## USP15 – Ubiquitin carboxyl-terminal hydrolase in Chlorocebus sabaeus

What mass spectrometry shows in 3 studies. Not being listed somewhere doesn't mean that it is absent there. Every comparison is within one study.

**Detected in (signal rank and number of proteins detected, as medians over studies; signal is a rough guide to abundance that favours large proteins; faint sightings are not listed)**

• Vero E6 cells; #830 of 5100 (2 studies, 780 to 880)
• Vero E6 cells (Chlorocebus sabaeus with Severe acute respiratory syndrome coronavirus 2); #950 of 5200 (2 studies, 730 to 1200)
• COS-7 cells; #2000 of 7900 (1 study)